# Proteome of deg1 mutant versus wild-type Arabidopsis seedlings after 24 h in liquid medium

Fifteen-day-old Arabidopsis thaliana Col-0 seedlings, wild type or lacking the thylakoid lumen protease Deg1, were grown on sucrose agar and then kept for 24 h in liquid medium without any inhibitor. Deg1 degrades damaged photosystem II proteins in the lumen and is proposed to limit the levels of violaxanthin de-epoxidase and PsbS, which drive non-photochemical quenching.

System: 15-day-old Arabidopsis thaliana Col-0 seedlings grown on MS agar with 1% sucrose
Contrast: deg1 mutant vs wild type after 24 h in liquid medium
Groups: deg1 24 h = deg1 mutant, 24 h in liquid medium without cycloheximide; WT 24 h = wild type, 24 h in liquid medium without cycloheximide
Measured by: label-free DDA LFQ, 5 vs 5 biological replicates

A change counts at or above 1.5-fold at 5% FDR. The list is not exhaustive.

Of 4358 proteins tested, 6 were higher and 1 lower in “deg1 24 h” than in “WT 24 h”.

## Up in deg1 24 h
CTPA1 (Carboxyl-terminal-processing peptidase 1, chloroplastic): 2.3x, 5/5 agree; TL20.3 (Thylakoid lumenal protein TL20.3, chloroplastic): 2.2x, 5/5 agree; PSBP1 (Oxygen-evolving enhancer protein 2-1, chloroplastic): 1.9x, 5/5 agree; FKBP17-1 (Peptidyl-prolyl cis-trans isomerase FKBP17-1, chloroplastic): 1.7x, 5/5 agree; At1g13930 (Nodulin-related protein 2): 1.5x, 5/5 agree.

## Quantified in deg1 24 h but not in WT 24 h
CBSDUF6 (DUF21 domain-containing protein At4g33700): 4/5 replicates.

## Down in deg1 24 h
DEGP1 (Protease Do-like 1, chloroplastic): 22x, 4/4 agree.

Apart from the loss of Deg1 itself, the differences are few and small, and most involve lumenal proteins such as the D1-processing protease CTPA1, TL20.3, the oxygen-evolving complex subunit PsbP and FKBP17-1. This fits a role for Deg1 in turnover of lumen-side proteins.